# Clostridioides difficile CD630_21690, Iron-sulfur binding protein

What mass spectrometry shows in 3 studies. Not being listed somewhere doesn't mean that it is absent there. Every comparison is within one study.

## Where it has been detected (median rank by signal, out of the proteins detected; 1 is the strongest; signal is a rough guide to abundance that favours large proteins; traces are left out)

  cultured cells (Clostridioides difficile with Agathobacter rectalis) | no. 270 of 1700 (1 study)
  cultured cells | no. 580 of 1300 (2 studies, 480 to 690)

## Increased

  co-culture with Agathobacter rectalis vs mono-culture, in Clostridioides difficile 630 grown anaerobically in mGAM medium: quantified only in with A. rectalis (n=4)